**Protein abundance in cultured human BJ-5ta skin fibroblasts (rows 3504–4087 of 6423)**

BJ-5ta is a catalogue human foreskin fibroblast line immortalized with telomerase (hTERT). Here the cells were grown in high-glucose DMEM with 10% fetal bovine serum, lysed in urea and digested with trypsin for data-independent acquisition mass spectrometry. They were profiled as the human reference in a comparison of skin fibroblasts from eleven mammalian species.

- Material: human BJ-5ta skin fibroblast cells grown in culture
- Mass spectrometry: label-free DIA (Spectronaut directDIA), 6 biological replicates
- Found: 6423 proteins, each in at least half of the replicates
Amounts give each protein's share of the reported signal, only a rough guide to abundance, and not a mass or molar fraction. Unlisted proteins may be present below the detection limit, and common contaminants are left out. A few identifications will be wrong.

rank,gene name,protein id,share (ppm)
3504,COX7C,P15954,16
3505,PIK3C3,Q8NEB9,16
3506,NIPSNAP2,O75323,16
3507,LSM1,O15116,16
3508,PHLDA2,Q53GA4,16
3509,POMP,Q9Y244,16
3510,KIDINS220,Q9ULH0,16
3511,CMTR1,Q8N1G2,16
3512,SENP3,Q9H4L4,16
3513,KCTD10,Q9H3F6,16
3514,METTL26,Q96S19,16
3515,FAM136A,Q96C01,16
3516,APOBEC3C,Q9NRW3,16
3517,DPH5,Q9H2P9,16
3518,PLSCR1,O15162,16
3519,EXOSC5,Q9NQT4,16
3520,TIMM8A,O60220,16
3521,PPIE,Q9UNP9,16
3522,RASA2,Q15283,16
3523,MTMR2,Q13614,16
3524,ATP6V0A1,Q93050,15
3525,NELFB,Q8WX92,15
3526,SYNGR2,O43760,15
3527,TRAFD1,O14545,15
3528,VIRMA,Q69YN4,15
3529,LARS2,Q15031,15
3530,VPS37A,Q8NEZ2,15
3531,RCL1,Q9Y2P8,15
3532,ARMC1,Q9NVT9,15
3533,GABPA,Q06546,15
3534,TAOK3,Q9H2K8,15
3535,IRAK4,Q9NWZ3,15
3536,SURF6,O75683,15
3537,METTL13,Q8N6R0,15
3538,PARD3,Q8TEW0,15
3539,ARSB,P15848,15
3540,PALS2,Q9NZW5,15
3541,METTL3,Q86U44,15
3542,HIGD1A,Q9Y241,15
3543,SAP30BP,Q9UHR5,15
3544,KDSR,Q06136,15
3545,PHIP,Q8WWQ0,15
3546,DERL1,Q9BUN8,15
3547,UBQLN4,Q9NRR5,15
3548,SPECC1,Q5M775,15
3549,PPIAL4C,A0A0B4J2A2,15
3550,PRUNE1,Q86TP1,15
3551,YIPF3,Q9GZM5,15
3552,ANAPC2,Q9UJX6,15
3553,CREB1,P16220,15
3554,ARFGEF2,Q9Y6D5,15
3555,PPIC,P45877,15
3556,TBC1D2B,Q9UPU7,15
3557,TMED1,Q13445,15
3558,RICTOR,Q6R327,15
3559,MRPS15,P82914,15
3560,MTMR9,Q96QG7,15
3561,CRNKL1,Q9BZJ0,15
3562,CNRIP1,Q96F85,15
3563,ISCU,Q9H1K1,15
3564,LARP6,Q9BRS8,15
3565,P3H2,Q8IVL5,15
3566,IFT25,Q9Y547,15
3567,MTCL2,O94964,15
3568,PAK1IP1,Q9NWT1,15
3569,ARMC8,Q8IUR7,15
3570,MYD88,Q99836,15
3571,PUM2,Q8TB72,15
3572,CLCC1,Q96S66,15
3573,LPCAT2,Q7L5N7,15
3574,EPM2AIP1,Q7L775,15
3575,LPCAT1,Q8NF37,15
3576,MRPS18B,Q9Y676,15
3577,PLEKHA2,Q9HB19,15
3578,PDHX,O00330,15
3579,PPCS,Q9HAB8,15
3580,POLR2G,P62487,15
3581,SYNE3,Q6ZMZ3,15
3582,UTP6,Q9NYH9,15
3583,PPP6R2,O75170,15
3584,ANKZF1,Q9H8Y5,15
3585,NUMBL,Q9Y6R0,15
3586,GINS4,Q9BRT9,15
3587,CPT2,P23786,15
3588,LSM14B,Q9BX40,15
3589,TNRC6B,Q9UPQ9,15
3590,TOE1,Q96GM8,15
3591,DHCR7,Q9UBM7,15
3592,ABHD10,Q9NUJ1,15
3593,SCRN2,Q96FV2,15
3594,CETN2,P41208,15
3595,ZWILCH,Q9H900,15
3596,ABI2,Q9NYB9,15
3597,LRRC8A,Q8IWT6,15
3598,SPATS2,Q86XZ4,15
3599,RTL8C,A6ZKI3,15
3600,BCAT2,O15382,15
3601,TOR1A,O14656,15
3602,TUBAL3,A6NHL2,15
3603,RHOB,P62745,15
3604,PPIL3,Q9H2H8,15
3605,TRMT6,Q9UJA5,15
3606,AASS,Q9UDR5,15
3607,CLIC5,Q9NZA1,14
3608,WDR70,Q9NW82,14
3609,UBE2E1,P51965,14
3610,ENSP00000496101.1,ENSP00000496101.1,14
3611,SAMD4B,Q5PRF9,14
3612,KIF13A,Q9H1H9,14
3613,PC,P11498,14
3614,CDC20,Q12834,14
3615,NF2,P35240,14
3616,PPP2R3A,Q06190,14
3617,NELFA,Q9H3P2,14
3618,DENND4C,Q5VZ89,14
3619,GSTT1,P30711,14
3620,MRPL14,Q6P1L8,14
3621,ENSP00000393580.2,ENSP00000393580.2,14
3622,PLXNA1,Q9UIW2,14
3623,SBF1,O95248,14
3624,SYNPO,Q8N3V7,14
3625,SMPD1,P17405,14
3626,TACO1,Q9BSH4,14
3627,RABGAP1L,Q5R372,14
3628,USP16,Q9Y5T5,14
3629,RPP25L,Q8N5L8,14
3630,COBLL1,Q53SF7,14
3631,PEAK1,Q9H792,14
3632,EIF4EBP1,Q13541,14
3633,AFDN,P55196,14
3634,CPNE2,Q96FN4,14
3635,TRIM3,O75382,14
3636,RBM38,Q9H0Z9,14
3637,STK38,Q15208,14
3638,CDC16,Q13042,14
3639,TATDN1,Q6P1N9,14
3640,TIMM10,P62072,14
3641,GNB1L,Q9BYB4,14
3642,ENSP00000388526.2,ENSP00000388526.2,14
3643,MGST3,O14880,14
3644,CEMIP2,Q9UHN6,14
3645,FIP1L1,Q6UN15,14
3646,CCDC80,Q76M96,14
3647,NPC1,O15118,14
3648,LAMTOR4,Q0VGL1,14
3649,RNF31,Q96EP0,14
3650,MRFAP1,Q9Y605,14
3651,PDP1,Q9P0J1,14
3652,CCNDBP1,O95273,14
3653,PIGT,Q969N2,14
3654,DUSP12,Q9UNI6,14
3655,TSPYL1,Q9H0U9,14
3656,MBD3,O95983,14
3657,MRPL43,Q8N983,14
3658,CHMP7,Q8WUX9,14
3659,CLPP,Q16740,14
3660,COG3,Q96JB2,14
3661,NDUFB8,O95169,14
3662,ABHD11,Q8NFV4,14
3663,BSDC1,Q9NW68,14
3664,NDE1,Q9NXR1,14
3665,ENSP00000500138.1,ENSP00000500138.1,14
3666,SMARCD2,Q92925,14
3667,SPR,P35270,14
3668,SARS2,Q9NP81,14
3669,FADD,Q13158,14
3670,CFAP20,Q9Y6A4,14
3671,UBAP1,Q9NZ09,14
3672,PDE4DIP,Q5VU43,14
3673,MSR1,P21757,14
3674,RHOT1,Q8IXI2,14
3675,HIRIP3,Q9BW71,14
3676,ERGIC2,Q96RQ1,14
3677,MYCBP2,O75592,14
3678,COL7A1,Q02388,14
3679,CDK9,P50750,14
3680,TAF7,Q15545,14
3681,CAMK2G,Q13555,14
3682,DOP1B,Q9Y3R5,14
3683,POLR2I,P36954,14
3684,EIF1AD,Q8N9N8,14
3685,TRIM33,Q9UPN9,14
3686,JAM3,Q9BX67,14
3687,KGD4,P82909,14
3688,NRF1,Q16656,14
3689,BUB1B,O60566,14
3690,CKAP2,Q8WWK9,14
3691,CCDC92,Q53HC0,14
3692,NGDN,Q8NEJ9,14
3693,AARS2,Q5JTZ9,14
3694,MAP2K4,P45985,14
3695,MAPRE3,Q9UPY8,14
3696,FMN2,Q9NZ56,14
3697,SH3RF1,Q7Z6J0,14
3698,CGGBP1,Q9UFW8,14
3699,NDUFA7,O95182,14
3700,CDC42EP2,O14613,14
3701,SNTB1,Q13884,14
3702,PRC1,O43663,14
3703,DTX3L,Q8TDB6,14
3704,GLIPR1,P48060,14
3705,PDE1C,Q14123,13
3706,GTF3C1,Q12789,13
3707,CWC22,Q9HCG8,13
3708,SELENOF,O60613,13
3709,RGMB,Q6NW40,13
3710,DBT,P11182,13
3711,CCND1,P24385,13
3712,PTPN9,P43378,13
3713,BCL9L,Q86UU0,13
3714,DNASE1L1,P49184,13
3715,NSD2,O96028,13
3716,KRI1,Q8N9T8,13
3717,HMMR,O75330,13
3718,GRAMD2B,Q96HH9,13
3719,ATP5MK,Q96IX5,13
3720,CARS2,Q9HA77,13
3721,CHAF1A,Q13111,13
3722,PSMB10,P40306,13
3723,TTF2,Q9UNY4,13
3724,TTC4,O95801,13
3725,ISY1,Q9ULR0,13
3726,TMEM87B,Q96K49,13
3727,MRPL2,Q5T653,13
3728,SFSWAP,Q12872,13
3729,DNAJB12,Q9NXW2,13
3730,MRPL58,Q14197,13
3731,ASF1B,Q9NVP2,13
3732,DIPK2A,Q8NDZ4,13
3733,UBE2Q1,Q7Z7E8,13
3734,PPAN,Q9NQ55,13
3735,RNASEH2C,Q8TDP1,13
3736,DDI2,Q5TDH0,13
3737,OTUD7B,Q6GQQ9,13
3738,USP19,O94966,13
3739,TERF2IP,Q9NYB0,13
3740,CDC42EP4,Q9H3Q1,13
3741,ENSP00000437968.2,ENSP00000437968.2,13
3742,NID2,Q14112,13
3743,YTHDC1,Q96MU7,13
3744,MRPL18,Q9H0U6,13
3745,CLMP,Q9H6B4,13
3746,POGZ,Q7Z3K3,13
3747,ENSP00000454209.1,ENSP00000454209.1,13
3748,RPRD1A,Q96P16,13
3749,CSNK1D,P48730,13
3750,NME3,Q13232,13
3751,STX8,Q9UNK0,13
3752,COG8,Q96MW5,13
3753,CHD1L,Q86WJ1,13
3754,TBC1D2,Q9BYX2,13
3755,ACOX3,O15254,13
3756,NISCH,Q9Y2I1,13
3757,ENSP00000473391.1,ENSP00000473391.1,13
3758,ACOT13,Q9NPJ3,13
3759,BCL10,O95999,13
3760,VPS33A,Q96AX1,13
3761,COMMD2,Q86X83,13
3762,ARHGAP10,A1A4S6,13
3763,NAV3,Q8IVL0,13
3764,DCP1B,Q8IZD4,13
3765,ENSP00000372813.2,ENSP00000372813.2,13
3766,NUDT16,Q96DE0,13
3767,USP48,Q86UV5,13
3768,GALNS,P34059,13
3769,STXBP6,Q8NFX7,13
3770,SRR,Q9GZT4,13
3771,IMPACT,Q9P2X3,13
3772,AMDHD2,Q9Y303,13
3773,MKRN2,Q9H000,13
3774,PBX1,P40424,13
3775,VAMP2,P63027,13
3776,ARID1B,Q8NFD5,13
3777,PIR,O00625,13
3778,COIL,P38432,13
3779,ATP6V1F,Q16864,13
3780,TCF12,Q99081,13
3781,TFIP11,Q9UBB9,13
3782,TBX3,O15119,13
3783,NUP58,Q9BVL2,13
3784,BCL2L13,Q9BXK5,13
3785,GPATCH8,Q9UKJ3,13
3786,MPP1,Q00013,13
3787,PATL1,Q86TB9,13
3788,XPC,Q01831,13
3789,CASP8,Q14790,13
3790,TMEM258,P61165,13
3791,ATG9A,Q7Z3C6,13
3792,SMAP1,Q8IYB5,13
3793,SKA3,Q8IX90,13
3794,CROT,Q9UKG9,13
3795,OXR1,Q8N573,13
3796,OTULIN,Q96BN8,13
3797,GABARAPL2,P60520,13
3798,JUN,P05412,13
3799,PRSS23,O95084,13
3800,EBP,Q15125,13
3801,GGCX,P38435,13
3802,CUL7,Q14999,13
3803,NMT2,O60551,13
3804,PSMG3,Q9BT73,13
3805,ATRX,P46100,13
3806,RPIA,P49247,13
3807,CAMSAP2,Q08AD1,13
3808,DPYD,Q12882,13
3809,TTC39C,Q8N584,13
3810,SPPL2A,Q8TCT8,13
3811,GPALPP1,Q8IXQ4,12
3812,PRCC,Q92733,12
3813,QSOX1,O00391,12
3814,ENSP00000431129.1,ENSP00000431129.1,12
3815,UBA7,P41226,12
3816,ACOT1,Q86TX2,12
3817,SLC25A13,Q9UJS0,12
3818,RASAL2,Q9UJF2,12
3819,TGFB1,P01137,12
3820,MTX1,Q13505,12
3821,ISOC1,Q96CN7,12
3822,HMGCS1,Q01581,12
3823,CCDC43,Q96MW1,12
3824,ZFYVE16,Q7Z3T8,12
3825,BOD1L1,Q8NFC6,12
3826,HSPA4L,O95757,12
3827,ECD,O95905,12
3828,TNPO2,O14787,12
3829,DKK1,O94907,12
3830,COA6,Q5JTJ3,12
3831,MARCKSL1,P49006,12
3832,SLX9,Q9NSI2,12
3833,PLSCR3,Q9NRY6,12
3834,ZNFX1,Q9P2E3,12
3835,MINDY3,Q9H8M7,12
3836,ALKBH5,Q6P6C2,12
3837,TMEM30A,Q9NV96,12
3838,EI24,O14681,12
3839,MOSPD2,Q8NHP6,12
3840,SLC44A1,Q8WWI5,12
3841,FNTB,P49356,12
3842,MET,P08581,12
3843,SLC39A14,Q15043,12
3844,MRPS18A,Q9NVS2,12
3845,NOL7,Q9UMY1,12
3846,RRM2B,Q7LG56,12
3847,HELLS,Q9NRZ9,12
3848,ITSN2,Q9NZM3,12
3849,MRPL53,Q96EL3,12
3850,FASTKD2,Q9NYY8,12
3851,ZNF706,Q9Y5V0,12
3852,PLEKHA5,Q9HAU0,12
3853,TXNRD2,Q9NNW7,12
3854,RRP7A,Q9Y3A4,12
3855,ENSP00000430420.1,ENSP00000430420.1,12
3856,MED15,Q96RN5,12
3857,HIP1R,O75146,12
3858,MED1,Q15648,12
3859,INTS1,Q8N201,12
3860,RBM19,Q9Y4C8,12
3861,ELF1,P32519,12
3862,RBM5,P52756,12
3863,CCZ1B/CCZ1,P86790,12
3864,SS18,Q15532,12
3865,MRPS28,Q9Y2Q9,12
3866,FAM120B,Q96EK7,12
3867,MAGED1,Q9Y5V3,12
3868,PLA2G15,Q8NCC3,12
3869,DNAAF10,Q96MX6,12
3870,DNAJB2,P25686,12
3871,GSPT2,Q8IYD1,12
3872,SHMT1,P34896,12
3873,CNOT7,Q9UIV1,12
3874,GPAA1,O43292,12
3875,CD99L2,Q8TCZ2,12
3876,ABHD12,Q8N2K0,12
3877,EFS,O43281,12
3878,FGD4,Q96M96,12
3879,LIN7C,Q9NUP9,12
3880,MGAT2,Q10469,12
3881,LCLAT1,Q6UWP7,12
3882,DUS3L,Q96G46,12
3883,C17orf75,Q9HAS0,12
3884,CASKIN2,Q8WXE0,12
3885,OS9,Q13438,12
3886,CREBBP,Q92793,12
3887,MZT2B,Q6NZ67,12
3888,BGN,P21810,12
3889,AAR2,Q9Y312,12
3890,ATG16L1,Q676U5,12
3891,LRBA,P50851,12
3892,RECK,O95980,12
3893,RUFY2,Q8WXA3,12
3894,ARK2N,Q96B23,12
3895,MICAL3,Q7RTP6,12
3896,MIPEP,Q99797,12
3897,MAP3K7,O43318,12
3898,LAMTOR3,Q9UHA4,12
3899,SMAD2,Q15796,12
3900,DHX37,Q8IY37,12
3901,ADA,P00813,12
3902,LEO1,Q8WVC0,12
3903,MRPL1,Q9BYD6,12
3904,TSEN34,Q9BSV6,12
3905,UBE2G1,P62253,12
3906,RARS2,Q5T160,12
3907,LRCH1,Q9Y2L9,12
3908,IVNS1ABP,Q9Y6Y0,12
3909,TPST2,O60704,12
3910,PDPK1,O15530,12
3911,CRLF3,Q8IUI8,12
3912,EMC8,O43402,12
3913,FMNL2,Q96PY5,12
3914,SPAG7,O75391,12
3915,RAMAC,Q9BTL3,12
3916,TBC1D17,Q9HA65,12
3917,MRPS2,Q9Y399,12
3918,THOC7,Q6I9Y2,12
3919,NDUFA6,P56556,12
3920,RNGTT,O60942,11
3921,AMFR,Q9UKV5,11
3922,WDR47,O94967,11
3923,PPP1R11,O60927,11
3924,MTMR1,Q13613,11
3925,GET4,Q7L5D6,11
3926,YTHDC2,Q9H6S0,11
3927,AKAP11,Q9UKA4,11
3928,CWC27,Q6UX04,11
3929,EFR3A,Q14156,11
3930,PSG5,Q15238,11
3931,KIF1C,O43896,11
3932,USE1,Q9NZ43,11
3933,ANKRD28,O15084,11
3934,EPN2,O95208,11
3935,VAMP7,P51809,11
3936,CYTH3,O43739,11
3937,SSNA1,O43805,11
3938,CERS2,Q96G23,11
3939,NCAPG2,Q86XI2,11
3940,BCL2L1,Q07817,11
3941,OXA1L,Q15070,11
3942,ACBD5,Q5T8D3,11
3943,DYNLL2,Q96FJ2,11
3944,MRPL40,Q9NQ50,11
3945,GTF3C3,Q9Y5Q9,11
3946,TP53RK,Q96S44,11
3947,BLOC1S2,Q6QNY1,11
3948,CAPN5,O15484,11
3949,ERI1,Q8IV48,11
3950,POLR1B,Q9H9Y6,11
3951,MRPL28,Q13084,11
3952,DUS2,Q9NX74,11
3953,MLST8,Q9BVC4,11
3954,FDX1,P10109,11
3955,CDCA8,Q53HL2,11
3956,SMPD4,Q9NXE4,11
3957,NR2C2AP,Q86WQ0,11
3958,ATN1,P54259,11
3959,CEP170B,Q9Y4F5,11
3960,ZNF330,Q9Y3S2,11
3961,NDC1,Q9BTX1,11
3962,CERT1,Q9Y5P4,11
3963,PRIM1,P49642,11
3964,RNF25,Q96BH1,11
3965,TRMT1L,Q7Z2T5,11
3966,ACAD11,Q709F0,11
3967,POLR1F,Q3B726,11
3968,TMED5,Q9Y3A6,11
3969,COMMD10,Q9Y6G5,11
3970,STAMBPL1,Q96FJ0,11
3971,PDE5A,O76074,11
3972,SMARCD3,Q6STE5,11
3973,ENSP00000490564.1,ENSP00000490564.1,11
3974,GPNMB,Q14956,11
3975,MARK3,P27448,11
3976,MXRA7,P84157,11
3977,PTBP3,O95758,11
3978,GTF2A1,P52655,11
3979,TRIM4,Q9C037,11
3980,PTDSS1,P48651,11
3981,FAR1,Q8WVX9,11
3982,GNL3L,Q9NVN8,11
3983,NCS1,P62166,11
3984,GAS6,Q14393,11
3985,DPM3,Q9P2X0,11
3986,TFB2M,Q9H5Q4,11
3987,SLC2A13,Q96QE2,11
3988,NKTR,P30414,11
3989,YIPF5,Q969M3,11
3990,UPP1,Q16831,11
3991,ENSP00000267836.6,ENSP00000267836.6,11
3992,MASP1,P48740,11
3993,FNBP4,Q8N3X1,11
3994,CAV2,P51636,11
3995,ATP5MF,P56134,11
3996,TBC1D22A,Q8WUA7,11
3997,DIAPH2,O60879,11
3998,GOSR1,O95249,11
3999,HCFC2,Q9Y5Z7,11
4000,CEP131,Q9UPN4,11
4001,FAM120C,Q9NX05,11
4002,MNAT1,P51948,11
4003,OFD1,O75665,11
4004,MMADHC,Q9H3L0,11
4005,SCAMP2,O15127,11
4006,SLC30A7,Q8NEW0,11
4007,FARP2,O94887,11
4008,WDR48,Q8TAF3,11
4009,SNX29,Q8TEQ0,11
4010,DEGS1,O15121,11
4011,EMC6,Q9BV81,11
4012,TMCO1,Q9UM00,11
4013,POLR2L,P62875,11
4014,THOC5,Q13769,11
4015,ATXN3,P54252,11
4016,ZFP36L2,P47974,11
4017,PRKAB1,Q9Y478,11
4018,SUMF1,Q8NBK3,11
4019,SHFL,Q9NUL5,11
4020,SLC38A10,Q9HBR0,11
4021,POLD3,Q15054,11
4022,POM121,Q96HA1,11
4023,RIMOC1,A6NDU8,11
4024,CMC1,Q7Z7K0,11
4025,NTAN1,Q96AB6,11
4026,DDX31,Q9H8H2,11
4027,ENSP00000407682.1,ENSP00000407682.1,11
4028,RSRC2,Q7L4I2,11
4029,VWA8,A3KMH1,11
4030,GOLT1B,Q9Y3E0,11
4031,SEC14L1,Q92503,11
4032,UNC119,Q13432,11
4033,SNX8,Q9Y5X2,11
4034,LIMS2,Q7Z4I7,11
4035,SLC12A9,Q9BXP2,11
4036,RBCK1,Q9BYM8,11
4037,ENSP00000497458.1,ENSP00000497458.1,11
4038,STK26,Q9P289,11
4039,DDX52,Q9Y2R4,10
4040,RALBP1,Q15311,10
4041,UBL7,Q96S82,10
4042,GCFC2,P16383,10
4043,DCTN6,O00399,10
4044,KCMF1,Q9P0J7,10
4045,C2CD5,Q86YS7,10
4046,CASK,O14936,10
4047,PEG10,Q86TG7,10
4048,TOMM5,Q8N4H5,10
4049,YTHDF1,Q9BYJ9,10
4050,GTF2A2,P52657,10
4051,GLA,P06280,10
4052,KRT8,P05787,10
4053,RUSF1,Q96GQ5,10
4054,PKMYT1,Q99640,10
4055,APP,P05067,10
4056,RIOX2,Q8IUF8,10
4057,CISD1,Q9NZ45,10
4058,LRWD1,Q9UFC0,10
4059,TMX4,Q9H1E5,10
4060,ENSP00000440881.1,ENSP00000440881.1,10
4061,NUB1,Q9Y5A7,10
4062,FN3KRP,Q9HA64,10
4063,NFS1,Q9Y697,10
4064,OXTR,P30559,10
4065,OTUD6B,Q8N6M0,10
4066,REXO4,Q9GZR2,10
4067,AGAP3,Q96P47,10
4068,SCAMP4,Q969E2,10
4069,VPS41,P49754,10
4070,RNF7,Q9UBF6,10
4071,NGLY1,Q96IV0,10
4072,MTA3,Q9BTC8,10
4073,GON7,Q9BXV9,10
4074,COL4A2,P08572,10
4075,IRF2BP1,Q8IU81,10
4076,PSMG4,Q5JS54,10
4077,SPATA20,Q8TB22,10
4078,MRPS30,Q9NP92,10
4079,ANGPT1,Q15389,10
4080,OSBPL6,Q9BZF3,10
4081,CTDP1,Q9Y5B0,10
4082,BTAF1,O14981,10
4083,RBIS,Q8N0T1,10
4084,TRUB1,Q8WWH5,10
4085,THG1L,Q9NWX6,10
4086,PEX11B,O96011,10
4087,MCU,Q8NE86,10